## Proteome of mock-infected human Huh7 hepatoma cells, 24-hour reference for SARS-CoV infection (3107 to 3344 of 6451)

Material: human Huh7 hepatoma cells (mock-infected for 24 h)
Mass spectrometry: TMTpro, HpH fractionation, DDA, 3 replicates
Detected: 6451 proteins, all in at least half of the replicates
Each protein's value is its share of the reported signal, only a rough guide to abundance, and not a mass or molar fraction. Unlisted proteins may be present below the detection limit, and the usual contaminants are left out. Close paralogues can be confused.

| rank | symbol | share (ppm) |
| --- | --- | --- |
| 3107 | MYO1E | 50 |
| 3108 | VTA1 | 50 |
| 3109 | B2M | 50 |
| 3110 | BAZ1A | 50 |
| 3111 | CDC34 | 50 |
| 3112 | UPF2 | 50 |
| 3113 | TMEM65 | 50 |
| 3114 | SNRPC | 50 |
| 3115 | EXOC3 | 50 |
| 3116 | ORC4 | 50 |
| 3117 | ERG28 | 50 |
| 3118 | CLDN6 | 50 |
| 3119 | CHUK | 50 |
| 3120 | RCL1 | 50 |
| 3121 | INSR | 50 |
| 3122 | STRIP1 | 50 |
| 3123 | EPN1 | 50 |
| 3124 | VPS33B | 50 |
| 3125 | OGA | 50 |
| 3126 | SPECC1L | 50 |
| 3127 | PPP3CA | 50 |
| 3128 | MRPL57 | 50 |
| 3129 | CHD1 | 50 |
| 3130 | DNAJB12 | 50 |
| 3131 | SUMO3 | 50 |
| 3132 | ATG7 | 50 |
| 3133 | TVP23B | 49 |
| 3134 | RBFOX2 | 49 |
| 3135 | KLC4 | 49 |
| 3136 | UACA | 49 |
| 3137 | ABCB7 | 49 |
| 3138 | GPAT4 | 49 |
| 3139 | NGLY1 | 49 |
| 3140 | LMAN2L | 49 |
| 3141 | RBM15B | 49 |
| 3142 | LRWD1 | 49 |
| 3143 | XYLB | 49 |
| 3144 | USP19 | 49 |
| 3145 | UBE2J1 | 49 |
| 3146 | TMEM201 | 49 |
| 3147 | CEBPA | 49 |
| 3148 | QPCTL | 49 |
| 3149 | SLMAP | 49 |
| 3150 | DNAJC21 | 49 |
| 3151 | NSD2 | 49 |
| 3152 | RECQL5 | 49 |
| 3153 | SIL1 | 49 |
| 3154 | LARP4B | 49 |
| 3155 | INTS6 | 49 |
| 3156 | WDR74 | 49 |
| 3157 | SCFD2 | 49 |
| 3158 | MCEE | 49 |
| 3159 | NDUFS5 | 49 |
| 3160 | MTX3 | 49 |
| 3161 | CEACAM1 | 48 |
| 3162 | ELMO2 | 48 |
| 3163 | BCR | 48 |
| 3164 | GGA1 | 48 |
| 3165 | WDR37 | 48 |
| 3166 | AGPAT3 | 48 |
| 3167 | CTSS | 48 |
| 3168 | XPO4 | 48 |
| 3169 | MRPS18B | 48 |
| 3170 | NUDT12 | 48 |
| 3171 | FAM210A | 48 |
| 3172 | FASTKD2 | 48 |
| 3173 | DAD1 | 48 |
| 3174 | CDC27 | 48 |
| 3175 | CWC27 | 48 |
| 3176 | HEATR5A | 48 |
| 3177 | PTGR2 | 48 |
| 3178 | REXO2 | 48 |
| 3179 | ARPIN | 48 |
| 3180 | MGAT4A | 48 |
| 3181 | CD9 | 48 |
| 3182 | MRM3 | 48 |
| 3183 | ADGRG6 | 48 |
| 3184 | CADM4 | 47 |
| 3185 | NF1 | 47 |
| 3186 | TNFAIP2 | 47 |
| 3187 | SRPK2 | 47 |
| 3188 | MET | 47 |
| 3189 | VPS28 | 47 |
| 3190 | ITPKA | 47 |
| 3191 | GHITM | 47 |
| 3192 | PROM1 | 47 |
| 3193 | NTPCR | 47 |
| 3194 | LTN1 | 47 |
| 3195 | YIPF5 | 47 |
| 3196 | COCH | 47 |
| 3197 | BAIAP2 | 47 |
| 3198 | NHSL3 | 47 |
| 3199 | ANK3 | 47 |
| 3200 | PHKB | 47 |
| 3201 | ARIH1 | 47 |
| 3202 | ANTXR2 | 47 |
| 3203 | MAP1LC3B | 47 |
| 3204 | PI4KA | 47 |
| 3205 | RABGGTA | 47 |
| 3206 | VPS13A | 47 |
| 3207 | EFHD2 | 47 |
| 3208 | CDC16 | 47 |
| 3209 | TMEM230 | 47 |
| 3210 | FARS2 | 47 |
| 3211 | ASCC1 | 47 |
| 3212 | LRRC8D | 46 |
| 3213 | C1orf52 | 46 |
| 3214 | MIOS | 46 |
| 3215 | VASN | 46 |
| 3216 | CCZ1B | 46 |
| 3217 | LRRC1 | 46 |
| 3218 | DDRGK1 | 46 |
| 3219 | CSTF2T | 46 |
| 3220 | VPS18 | 46 |
| 3221 | DDX51 | 46 |
| 3222 | HSPA13 | 46 |
| 3223 | MYCBP2 | 46 |
| 3224 | CSTF2 | 46 |
| 3225 | ERCC2 | 46 |
| 3226 | GOLGA1 | 46 |
| 3227 | CRELD2 | 46 |
| 3228 | UFC1 | 46 |
| 3229 | EPS15 | 46 |
| 3230 | CST3 | 46 |
| 3231 | CRK | 46 |
| 3232 | ABCC2 | 46 |
| 3233 | PIN4 | 46 |
| 3234 | NUDT9 | 46 |
| 3235 | CERT1 | 46 |
| 3236 | BRAT1 | 46 |
| 3237 | APOO | 46 |
| 3238 | RNF114 | 46 |
| 3239 | YY1 | 45 |
| 3240 | PALS1 | 45 |
| 3241 | GNAQ | 45 |
| 3242 | RDH13 | 45 |
| 3243 | OSTF1 | 45 |
| 3244 | MPDZ | 45 |
| 3245 | STXBP4 | 45 |
| 3246 | RBM45 | 45 |
| 3247 | FAM91A1 | 45 |
| 3248 | NIT1 | 45 |
| 3249 | RDH14 | 45 |
| 3250 | COX7A2L | 45 |
| 3251 | H2BC26 | 45 |
| 3252 | SENP3 | 45 |
| 3253 | APOL2 | 45 |
| 3254 | UBA3 | 45 |
| 3255 | COX20 | 45 |
| 3256 | RAD23A | 45 |
| 3257 | NOL8 | 45 |
| 3258 | RPUSD2 | 45 |
| 3259 | CDK4 | 45 |
| 3260 | PALM | 45 |
| 3261 | GTPBP1 | 45 |
| 3262 | RPS6KA1 | 45 |
| 3263 | PDSS2 | 45 |
| 3264 | SYNRG | 45 |
| 3265 | TDP2 | 45 |
| 3266 | MRPS30 | 45 |
| 3267 | NUDT16L1 | 45 |
| 3268 | ISY1 | 45 |
| 3269 | PNPLA6 | 45 |
| 3270 | GTPBP3 | 44 |
| 3271 | FNBP4 | 44 |
| 3272 | RAB4A | 44 |
| 3273 | APPL2 | 44 |
| 3274 | POU2F1 | 44 |
| 3275 | STAM | 44 |
| 3276 | CTCF | 44 |
| 3277 | MPP2 | 44 |
| 3278 | HIC2 | 44 |
| 3279 | STX6 | 44 |
| 3280 | TRMT61A | 44 |
| 3281 | TBL1XR1 | 44 |
| 3282 | EMC8 | 44 |
| 3283 | ANKRD28 | 44 |
| 3284 | RAF1 | 44 |
| 3285 | POLA1 | 44 |
| 3286 | HIGD1A | 44 |
| 3287 | RRAGC | 44 |
| 3288 | BICD2 | 44 |
| 3289 | CDK13 | 44 |
| 3290 | MICAL3 | 44 |
| 3291 | MOB1B | 44 |
| 3292 | NDUFS4 | 44 |
| 3293 | FAM136A | 44 |
| 3294 | CLN5 | 44 |
| 3295 | NOP9 | 44 |
| 3296 | FGFR4 | 44 |
| 3297 | PAK1 | 44 |
| 3298 | SIPA1L3 | 44 |
| 3299 | INTS11 | 44 |
| 3300 | AGFG2 | 44 |
| 3301 | CSNK1G3 | 44 |
| 3302 | CDK12 | 44 |
| 3303 | LRCH3 | 44 |
| 3304 | ROMO1 | 44 |
| 3305 | SC5D | 44 |
| 3306 | LPGAT1 | 43 |
| 3307 | PARS2 | 43 |
| 3308 | MARK2 | 43 |
| 3309 | SREBF2 | 43 |
| 3310 | GATB | 43 |
| 3311 | BIRC6 | 43 |
| 3312 | PNPO | 43 |
| 3313 | DCAF8 | 43 |
| 3314 | CNOT10 | 43 |
| 3315 | DENND10 | 43 |
| 3316 | FECH | 43 |
| 3317 | SLC38A3 | 43 |
| 3318 | BPTF | 43 |
| 3319 | CLN3 | 43 |
| 3320 | SMAP2 | 43 |
| 3321 | MRPL4 | 43 |
| 3322 | SFXN3 | 43 |
| 3323 | DTD1 | 43 |
| 3324 | PPM1B | 43 |
| 3325 | ZNF598 | 43 |
| 3326 | RAMAC | 43 |
| 3327 | IPO11 | 43 |
| 3328 | PPIL3 | 43 |
| 3329 | ATP11B | 43 |
| 3330 | C19orf53 | 43 |
| 3331 | KAT7 | 43 |
| 3332 | ARHGEF16 | 43 |
| 3333 | SH3BGRL3 | 43 |
| 3334 | ITSN1 | 43 |
| 3335 | RPP30 | 43 |
| 3336 | MRI1 | 43 |
| 3337 | WDR48 | 43 |
| 3338 | UBLCP1 | 42 |
| 3339 | STEAP1 | 42 |
| 3340 | VPS52 | 42 |
| 3341 | ATP6V1G1 | 42 |
| 3342 | ENY2 | 42 |
| 3343 | TXNL4A | 42 |
| 3344 | CHMP2B | 42 |